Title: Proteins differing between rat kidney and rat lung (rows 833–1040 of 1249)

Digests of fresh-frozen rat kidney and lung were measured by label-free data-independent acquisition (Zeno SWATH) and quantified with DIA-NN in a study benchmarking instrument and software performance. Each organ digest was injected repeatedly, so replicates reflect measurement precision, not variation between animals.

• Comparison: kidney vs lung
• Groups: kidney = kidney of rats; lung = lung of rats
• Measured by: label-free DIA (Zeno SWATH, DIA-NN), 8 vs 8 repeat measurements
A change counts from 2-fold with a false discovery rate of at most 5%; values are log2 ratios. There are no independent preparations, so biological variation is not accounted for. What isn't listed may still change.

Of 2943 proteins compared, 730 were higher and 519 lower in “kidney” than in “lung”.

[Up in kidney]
• Bpnt1 – 3'(2'),5'-bisphosphate nucleotidase 1 [+2.3, 8/8 agree, q=5e-17]
• Lonp1 – Lon protease homolog, mitochondrial [+2.3, 8/8 agree, q=4e-19]
• Cyp2d1 – Cytochrome P450 2D1 [+2.3, 8/8 agree, q=0.004]
• Gpx3 – Glutathione peroxidase 3 [+2.3, 8/8 agree, q=5e-21]
• Pnpo – Pyridoxine-5'-phosphate oxidase [+2.3, 8/8 agree, q=5e-17]
• Ctsh – Pro-cathepsin H [+2.3, 8/8 agree, q=3e-13]
• Tpi1 – Triosephosphate isomerase [+2.3, 8/8 agree, q=7e-23]
• P56571 – ES1 protein homolog, mitochondrial [+2.3, 8/8 agree, q=4e-18]
• Eci2 – Enoyl-CoA delta isomerase 2 [+2.3, 8/8 agree, q=2e-19]
• Sod2 – Superoxide dismutase [Mn], mitochondrial [+2.3, 8/8 agree, q=6e-21]
• Me1 – NADP-dependent malic enzyme [+2.3, 8/8 agree, q=3e-13]
• Lonp2 – Lon protease homolog 2, peroxisomal [+2.3, 8/8 agree, q=6e-08]
• Xpnpep1 – Xaa-Pro aminopeptidase 1 [+2.3, 8/8 agree, q=7e-19]
• Eci1 – Enoyl-CoA delta isomerase 1, mitochondrial [+2.3, 8/8 agree, q=3e-21]
• Prkaa2 – 5'-AMP-activated protein kinase catalytic subunit alpha-2 [+2.2, 8/8 agree, q=1e-07]
• Ndufb1 – NADH dehydrogenase [ubiquinone] 1 beta subcomplex subunit 1 [+2.2, 8/8 agree, q=3e-12]
• Mrpl17 – Large ribosomal subunit protein bL17m [+2.2, 8/8 agree, q=2e-09]
• Ivd – Isovaleryl-CoA dehydrogenase, mitochondrial [+2.2, 8/8 agree, q=3e-21]
• Fhl2 – Four and a half LIM domains protein 2 [+2.2, 8/8 agree, q=7e-11]
• Rmdn3 – Regulator of microtubule dynamics protein 3 [+2.2, 8/8 agree, q=2e-13]
• Mrpl41 – Large ribosomal subunit protein mL41 [+2.2, 8/8 agree, q=2e-08]
• Nt5e – 5'-nucleotidase [+2.2, 8/8 agree, q=1e-12]
• Slc25a3 – Solute carrier family 25 member 3 [+2.2, 8/8 agree, q=2e-20]
• Hacl1 – 2-hydroxyacyl-CoA lyase 1 [+2.2, 8/8 agree, q=0.0001]
• Gpx4 – Phospholipid hydroperoxide glutathione peroxidase [+2.2, 8/8 agree, q=8e-15]
• Trap1 – Heat shock protein 75 kDa, mitochondrial [+2.2, 8/8 agree, q=6e-20]
• Ndufaf4 – NADH dehydrogenase [ubiquinone] 1 alpha subcomplex assembly factor 4 [+2.2, 8/8 agree, q=0.0003]
• Retsat – All-trans-retinol 13,14-reductase [+2.2, 8/8 agree, q=5e-10]
• Clpb – Mitochondrial disaggregase [+2.2, 8/8 agree, q=9e-10]
• Atp5f1e – ATP synthase F(1) complex subunit epsilon, mitochondrial [+2.1, 8/8 agree, q=8e-14]
• Dbi – Acyl-CoA-binding protein [+2.1, 8/8 agree, q=8e-17]
• Cndp2 – Cytosolic non-specific dipeptidase [+2.1, 8/8 agree, q=2e-22]
• Rufy3 – Protein RUFY3 [+2.1, 8/8 agree, q=2e-05]
• Chp1 – Calcineurin B homologous protein 1 [+2.1, 8/8 agree, q=9e-14]
• Dynll2 – Dynein light chain 2, cytoplasmic [+2.1, 8/8 agree, q=1e-08]
• Macrod1 – ADP-ribose glycohydrolase MACROD1 [+2.1, 8/8 agree, q=5e-15]
• Amdhd2 – N-acetylglucosamine-6-phosphate deacetylase [+2.1, 8/8 agree, q=1e-09]
• Rnf181 – E3 ubiquitin-protein ligase RNF181 [+2.1, 8/8 agree, q=1e-05]
• Spr – Sepiapterin reductase [+2.1, 8/8 agree, q=9e-17]
• Aldh9a1 – 4-trimethylaminobutyraldehyde dehydrogenase [+2.1, 8/8 agree, q=5e-22]
• Lhpp – Phospholysine phosphohistidine inorganic pyrophosphate phosphatase [+2.1, 8/8 agree, q=8e-09]
• Ndufaf3 – NADH dehydrogenase [ubiquinone] 1 alpha subcomplex assembly factor 3 [+2.1, 8/8 agree, q=2e-09]
• Slc25a11 – Mitochondrial 2-oxoglutarate/malate carrier protein [+2.0, 8/8 agree, q=5e-18]
• Ank3 – Ankyrin-3 [+2.0, 8/8 agree, q=2e-17]
• Rbm47 – RNA-binding protein 47 [+2.0, 8/8 agree, q=4e-09]
• Abcd3 – ATP-binding cassette sub-family D member 3 [+2.0, 8/8 agree, q=2e-15]
• Coq6 – Ubiquinone biosynthesis monooxygenase COQ6, mitochondrial [+2.0, 8/8 agree, q=2e-09]
• Mrpl16 – Large ribosomal subunit protein uL16m [+2.0, 8/8 agree, q=0.0007]
• Hadha – Trifunctional enzyme subunit alpha, mitochondrial [+2.0, 8/8 agree, q=4e-22]
• Esd – S-formylglutathione hydrolase [+2.0, 8/8 agree, q=2e-19]
• Fabp4 – Fatty acid-binding protein, adipocyte [+2.0, 8/8 agree, q=1e-14]
• Akr1b7 – Aldo-keto reductase family 1 member B7 [+2.0, 8/8 agree, q=4e-13]
• Lypla1 – Acyl-protein thioesterase 1 [+2.0, 8/8 agree, q=3e-17]
• Cyb5b – Cytochrome b5 type B [+2.0, 8/8 agree, q=4e-14]
• Q642A4 – UPF0598 protein C8orf82 homolog [+2.0, 8/8 agree, q=6e-06]
• Supv3l1 – ATP-dependent RNA helicase SUPV3L1, mitochondrial [+2.0, 8/8 agree, q=3e-08]
• Stoml2 – Stomatin-like protein 2, mitochondrial [+2.0, 8/8 agree, q=9e-11]
• Opa1 – Dynamin-like GTPase OPA1, mitochondrial [+2.0, 8/8 agree, q=5e-17]
• Pebp1 – Phosphatidylethanolamine-binding protein 1 [+2.0, 8/8 agree, q=2e-20]
• Tomm70 – Mitochondrial import receptor subunit TOM70 [+2.0, 8/8 agree, q=5e-17]
• Dmac2l – ATP synthase subunit s, mitochondrial [+2.0, 8/8 agree, q=9e-07]
• Prdx5 – Peroxiredoxin-5, mitochondrial [+1.9, 8/8 agree, q=1e-19]
• Acox3 – Peroxisomal acyl-coenzyme A oxidase 3 [+1.9, 8/8 agree, q=2e-12]
• Cpt2 – Carnitine O-palmitoyltransferase 2, mitochondrial [+1.9, 8/8 agree, q=4e-14]
• Mrpl40 – Large ribosomal subunit protein mL40 [+1.9, 8/8 agree, q=8e-09]
• Idnk – Probable gluconokinase [+1.9, 8/8 agree, q=5e-05]
• Tmx2 – Thioredoxin-related transmembrane protein 2 [+1.9, 8/8 agree, q=1e-10]
• Hibch – 3-hydroxyisobutyryl-CoA hydrolase, mitochondrial [+1.9, 8/8 agree, q=6e-17]
• Pgk1 – Phosphoglycerate kinase 1 [+1.9, 8/8 agree, q=9e-19]
• Sod1 – Superoxide dismutase [Cu-Zn] [+1.9, 8/8 agree, q=2e-19]
• Enpp6 – Glycerophosphocholine cholinephosphodiesterase ENPP6 [+1.9, 8/8 agree, q=0.007]
• Ciao3 – Cytosolic iron-sulfur assembly component 3 [+1.9, 8/8 agree, q=0.0005]
• Folh1 – Glutamate carboxypeptidase 2 [+1.9, 8/8 agree, q=1e-07]
• Cyp2c23 – Cytochrome P450 2C23 [+1.9, 8/8 agree, q=1e-10]
• Rhot2 – Mitochondrial Rho GTPase 2 [+1.9, 8/8 agree, q=2e-09]
• Pmpca – Mitochondrial-processing peptidase subunit alpha [+1.9, 8/8 agree, q=4e-13]
• Gsta3 – Glutathione S-transferase alpha-3 [+1.9, 8/8 agree, q=5e-17]
• C1qbp – Complement component 1 Q subcomponent-binding protein, mitochondrial [+1.9, 8/8 agree, q=4e-12]
• Mif – Macrophage migration inhibitory factor [+1.9, 8/8 agree, q=7e-13]
• Mrps7 – Small ribosomal subunit protein uS7m [+1.9, 8/8 agree, q=3e-08]
• Pip4k2c – Phosphatidylinositol 5-phosphate 4-kinase type-2 gamma [+1.9, 8/8 agree, q=5e-12]
• Nubp2 – Cytosolic Fe-S cluster assembly factor NUBP2 [+1.9, 8/8 agree, q=6e-12]
• Timm21 – Mitochondrial import inner membrane translocase subunit Tim21 [+1.9, 8/8 agree, q=4e-06]
• Maip1 – m-AAA protease-interacting protein 1, mitochondrial [+1.8, 8/8 agree, q=7e-06]
• Cpt1a – Carnitine O-palmitoyltransferase 1, liver isoform [+1.8, 8/8 agree, q=2e-13]
• Adam1 – Disintegrin and metalloproteinase domain-containing protein 1 [+1.8, 5/5 agree, q=0.0001]
• Mrpl22 – Large ribosomal subunit protein uL22m [+1.8, 8/8 agree, q=1e-06]
• Blvra – Biliverdin reductase A [+1.8, 8/8 agree, q=6e-16]
• Tomm40 – Mitochondrial import receptor subunit TOM40 homolog [+1.8, 8/8 agree, q=1e-09]
• Prps2 – Ribose-phosphate pyrophosphokinase 2 [+1.8, 8/8 agree, q=3e-08]
• Cpped1 – Serine/threonine-protein phosphatase CPPED1 [+1.8, 8/8 agree, q=1e-12]
• Spryd4 – SPRY domain-containing protein 4 [+1.8, 8/8 agree, q=6e-07]
• As3mt – Arsenite methyltransferase [+1.8, 8/8 agree, q=2e-13]
• Tomm22 – Mitochondrial import receptor subunit TOM22 homolog [+1.8, 8/8 agree, q=2e-10]
• Cpt1b – Carnitine O-palmitoyltransferase 1, muscle isoform [+1.8, 8/8 agree, q=1e-05]
• Qprt – Nicotinate-nucleotide pyrophosphorylase [carboxylating] [+1.8, 8/8 agree, q=2e-09]
• Slc25a4 – ADP/ATP translocase 1 [+1.8, 8/8 agree, q=1e-18]
• Aqp1 – Aquaporin-1 [+1.8, 8/8 agree, q=8e-15]
• Dpp4 – Dipeptidyl peptidase 4 [+1.8, 8/8 agree, q=2e-21]
• Acp2 – Lysosomal acid phosphatase [+1.8, 8/8 agree, q=2e-09]
• Lztfl1 – Leucine zipper transcription factor-like protein 1 [+1.8, 8/8 agree, q=8e-08]
• Pcyt2 – Ethanolamine-phosphate cytidylyltransferase [+1.8, 8/8 agree, q=9e-11]
• Pgam1 – Phosphoglycerate mutase 1 [+1.8, 8/8 agree, q=2e-14]
• Arfgap1 – ADP-ribosylation factor GTPase-activating protein 1 [+1.8, 7/7 agree, q=0.001]

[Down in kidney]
• Fen1 – Flap endonuclease 1 [-1.4, 7/7 agree, q=3e-05]
• Anxa1 – Annexin A1 [-1.4, 8/8 agree, q=1e-18]
• Dpy30 – Protein dpy-30 homolog [-1.4, 8/8 agree, q=6e-07]
• Lmf2 – Lipase maturation factor 2 [-1.4, 7/7 agree, q=4e-08]
• Tpm2 – Tropomyosin beta chain [-1.3, 8/8 agree, q=6e-08]
• Col5a1 – Collagen alpha-1(V) chain [-1.3, 8/8 agree, q=4e-08]
• Cacna1s – Voltage-dependent L-type calcium channel subunit alpha-1S [-1.3, 7/7 agree, q=1e-11]
• Pdlim7 – PDZ and LIM domain protein 7 [-1.3, 8/8 agree, q=8e-12]
• Gnai2 – Guanine nucleotide-binding protein G(i) subunit alpha-2 [-1.3, 8/8 agree, q=3e-17]
• Mob1a – MOB kinase activator 1A [-1.3, 8/8 agree, q=4e-09]
• Aldh1a2 – Retinal dehydrogenase 2 [-1.3, 4/4 agree, q=4e-05]
• Wipf1 – WAS/WASL-interacting protein family member 1 [-1.3, 8/8 agree, q=3e-08]
• Cdk9 – Cyclin-dependent kinase 9 [-1.3, 6/6 agree, q=3e-06]
• Atl1 – Atlastin-1 [-1.3, 8/8 agree, q=3e-11]
• Git1 – ARF GTPase-activating protein GIT1 [-1.3, 8/8 agree, q=1e-12]
• A1i3 – Alpha-1-inhibitor 3 [-1.3, 8/8 agree, q=2e-19]
• Rab31 – Ras-related protein Rab-31 [-1.3, 8/8 agree, q=3e-09]
• Kif1c – Kinesin-like protein KIF1C [-1.3, 6/6 agree, q=2e-07]
• Itgb1 – Integrin beta-1 [-1.3, 8/8 agree, q=5e-16]
• Pip4k2b – Phosphatidylinositol 5-phosphate 4-kinase type-2 beta [-1.3, 4/4 agree, q=0.01]
• Fgg – Fibrinogen gamma chain [-1.3, 8/8 agree, q=1e-18]
• Nudt4 – Diphosphoinositol polyphosphate phosphohydrolase 2 [-1.3, 8/8 agree, q=0.0003]
• Arl6ip5 – PRA1 family protein 3 [-1.3, 8/8 agree, q=1e-12]
• Nostrin – Nostrin [-1.3, 6/6 agree, q=0.001]
• Map4k3 – Mitogen-activated protein kinase kinase kinase kinase 3 [-1.3, 6/6 agree, q=0.002]
• Ndrg2 – Protein NDRG2 [-1.3, 6/6 agree, q=1e-06]
• Lgals1 – Galectin-1 [-1.3, 8/8 agree, q=6e-17]
• Hsd17b11 – Estradiol 17-beta-dehydrogenase 11 [-1.3, 8/8 agree, q=2e-12]
• Fcer1g – High affinity immunoglobulin epsilon receptor subunit gamma [-1.3, 8/8 agree, q=1e-09]
• Mink1 – Misshapen-like kinase 1 [-1.3, 8/8 agree, q=3e-08]
• Ltbp1 – Latent-transforming growth factor beta-binding protein 1 [-1.3, 8/8 agree, q=7e-07]
• Psme2 – Proteasome activator complex subunit 2 [-1.3, 8/8 agree, q=6e-14]
• Tpm4 – Tropomyosin alpha-4 chain [-1.3, 8/8 agree, q=5e-17]
• Top2a – DNA topoisomerase 2-alpha [-1.3, 8/8 agree, q=7e-11]
• Apoa1 – Apolipoprotein A-I [-1.3, 8/8 agree, q=2e-17]
• Mug1 – Murinoglobulin-1 [-1.3, 8/8 agree, q=3e-19]
• Hmox1 – Heme oxygenase 1 [-1.3, 2/2 agree, q=0.05]
• Itga1 – Integrin alpha-1 [-1.3, 8/8 agree, q=4e-19]
• Evl – Ena/VASP-like protein [-1.3, 5/5 agree, q=2e-05]
• Pea15 – Astrocytic phosphoprotein PEA-15 [-1.3, 8/8 agree, q=4e-14]
• Adgrl3 – Adhesion G protein-coupled receptor L3 [-1.3, 3/3 agree, q=0.002]
• Trappc4 – Trafficking protein particle complex subunit 4 [-1.3, 7/7 agree, q=9e-07]
• Ampd1 – AMP deaminase 1 [-1.3, 4/4 agree, q=5e-07]
• Rras – Ras-related protein R-Ras [-1.2, 8/8 agree, q=1e-12]
• Cpne9 – Copine-9 [-1.2, 8/8 agree, q=5e-12]
• Hmgb2 – High mobility group protein B2 [-1.2, 8/8 agree, q=6e-17]
• Fut11 – GDP-fucose protein O-fucosyltransferase 4 [-1.2, 6/6 agree, q=6e-07]
• Plg – Plasminogen [-1.2, 8/8 agree, q=5e-14]
• Cxadr – Coxsackievirus and adenovirus receptor homolog [-1.2, 8/8 agree, q=2e-11]
• Fabp5 – Fatty acid-binding protein 5 [-1.2, 8/8 agree, q=7e-19]
• Map1 – T-kininogen 1 [-1.2, 8/8 agree, q=2e-11]
• Tubb5 – Tubulin beta-5 chain [-1.2, 8/8 agree, q=2e-14]
• Fga – Fibrinogen alpha chain [-1.2, 8/8 agree, q=1e-18]
• Dpep1 – Dipeptidase 1 [-1.2, 8/8 agree, q=8e-19]
• Gsn – Gelsolin [-1.2, 8/8 agree, q=4e-18]
• Ilk – Scaffold protein ILK [-1.2, 8/8 agree, q=1e-17]
• Slc4a2 – Anion exchange protein 2 [-1.2, 7/7 agree, q=6e-05]
• Igh-1a – Ig gamma-2B chain C region [-1.2, 8/8 agree, q=1e-13]
• Lmna – Prelamin-A/C [-1.2, 8/8 agree, q=6e-19]
• Dnmt1 – DNA (cytosine-5)-methyltransferase 1 [-1.2, 5/5 agree, q=0.0006]
• Csk – Tyrosine-protein kinase CSK [-1.2, 8/8 agree, q=1e-14]
• Tf – Serotransferrin [-1.2, 8/8 agree, q=3e-18]
• Asns – Asparagine synthetase [glutamine-hydrolyzing] [-1.2, 5/5 agree, q=0.001]
• ifitm3 – Interferon-induced transmembrane protein 3 [-1.2, 8/8 agree, q=8e-11]
• Rap1b – Ras-related protein Rap-1b [-1.2, 8/8 agree, q=2e-17]
• Ybx3 – Y-box-binding protein 3 [-1.2, 7/7 agree, q=1e-06]
• Lta4h – Leukotriene A-4 hydrolase [-1.2, 8/8 agree, q=1e-16]
• Agfg1 – Arf-GAP domain and FG repeat-containing protein 1 [-1.2, 8/8 agree, q=2e-10]
• Stxbp1 – Syntaxin-binding protein 1 [-1.2, 8/8 agree, q=6e-10]
• Arhgef7 – Rho guanine nucleotide exchange factor 7 [-1.2, 8/8 agree, q=1e-09]
• Gnl3 – Guanine nucleotide-binding protein-like 3 [-1.2, 6/6 agree, q=5e-05]
• Calm1/Calm2/Calm3 – Calmodulin-1 [-1.2, 8/8 agree, q=2e-16]
• Gpd2 – Glycerol-3-phosphate dehydrogenase, mitochondrial [-1.2, 8/8 agree, q=2e-13]
• Zfand2b – AN1-type zinc finger protein 2B [-1.2, 4/4 agree, q=0.01]
• Sde2 – UBL fusion protein SDE2 [-1.2, 2/2 agree, q=0.007]
• Col1a1 – Collagen alpha-1(I) chain [-1.2, 8/8 agree, q=4e-12]
• Vat1 – Synaptic vesicle membrane protein VAT-1 homolog [-1.2, 8/8 agree, q=1e-18]
• Tmpo – Lamina-associated polypeptide 2, isoform beta [-1.1, 8/8 agree, q=1e-12]
• Wdr12 – Ribosome biogenesis protein WDR12 [-1.1, 3/3 agree, q=0.03]
• Cybc1 – Cytochrome b-245 chaperone 1 [-1.1, 7/7 agree, q=4e-05]
• Cpne1 – Copine-1 [-1.1, 8/8 agree, q=4e-13]
• Ptpn9 – Tyrosine-protein phosphatase non-receptor type 9 [-1.1, 8/8 agree, q=2e-06]
• Ywhah – 14-3-3 protein eta [-1.1, 8/8 agree, q=3e-14]
• Src – Proto-oncogene tyrosine-protein kinase Src [-1.1, 8/8 agree, q=1e-09]
• Col1a2 – Collagen alpha-2(I) chain [-1.1, 8/8 agree, q=7e-15]
• Atp2b1 – Plasma membrane calcium-transporting ATPase 1 [-1.1, 8/8 agree, q=2e-14]
• Ppp1r12a – Protein phosphatase 1 regulatory subunit 12A [-1.1, 8/8 agree, q=2e-14]
• Sirpa – Tyrosine-protein phosphatase non-receptor type substrate 1 [-1.1, 8/8 agree, q=2e-07]
• Usp46 – Ubiquitin carboxyl-terminal hydrolase 46 [-1.1, 5/5 agree, q=1e-05]
• Vcam1 – Vascular cell adhesion protein 1 [-1.1, 8/8 agree, q=5e-09]
• Pno1 – RNA-binding protein PNO1 [-1.1, 5/5 agree, q=0.005]
• F13a1 – Coagulation factor XIII A chain [-1.1, 6/6 agree, q=0.004]
• Septin7 – Septin-7 [-1.1, 8/8 agree, q=2e-15]
• Lpp – Lipoma-preferred partner homolog [-1.1, 8/8 agree, q=1e-17]
• Acaca – Acetyl-CoA carboxylase 1 [-1.1, 8/8 agree, q=1e-10]
• Aldoc – Fructose-bisphosphate aldolase C [-1.1, 6/6 agree, q=0.0004]
• Jpt1 – Jupiter microtubule associated homolog 1 [-1.1, 8/8 agree, q=7e-05]
• Hsdl1 – Inactive hydroxysteroid dehydrogenase-like protein 1 [-1.1, 8/8 agree, q=3e-05]
• Abr – Active breakpoint cluster region-related protein [-1.1, 4/5 agree, q=0.01]
• Syn1 – Synapsin-1 [-1.1, 4/4 agree, q=0.03]
• Xpo1 – Exportin-1 [-1.1, 8/8 agree, q=1e-13]
• Rab3il1 – Guanine nucleotide exchange factor for Rab-3A [-1.1, 8/8 agree, q=0.02]
• P20759 – Ig gamma-1 chain C region [-1.1, 8/8 agree, q=2e-08]
• Aplp2 – Amyloid beta precursor like protein 2 [-1.1, 4/4 agree, q=0.002]